Title: Arabidopsis thaliana At5g09995, Transmembrane protein

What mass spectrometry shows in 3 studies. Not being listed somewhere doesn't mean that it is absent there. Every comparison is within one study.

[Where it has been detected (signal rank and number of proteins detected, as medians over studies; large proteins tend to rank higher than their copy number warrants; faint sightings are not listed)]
* whole plant [no. 5300 of 10000 (1 study)]
* seed [no. 4900 of 7800 (1 study)]

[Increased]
* 24 h white light vs 0 h (etiolated) [whole seedlings of Arabidopsis thaliana Col-0 grown 3 days in the dark]: 3.1× (n=3)
* 48 h white light vs 0 h (etiolated) [whole seedlings of Arabidopsis thaliana Col-0 grown 3 days in the dark]: 3.2× (n=3)
* 72 h white light vs 0 h (etiolated) [whole seedlings of Arabidopsis thaliana Col-0 grown 3 days in the dark]: 4.5× (n=3)